Felis catus CALB1 (Calbindin)

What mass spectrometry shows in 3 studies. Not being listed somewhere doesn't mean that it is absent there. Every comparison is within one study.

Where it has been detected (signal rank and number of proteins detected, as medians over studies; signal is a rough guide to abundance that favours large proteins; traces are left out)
• renal cortex — rank 140 of 2600 (1 study)
• renal medulla — rank 510 of 2400 (1 study)
• brain — rank 820 of 1300 (1 study)
• oocytes — rank 1300 of 3200 (1 study)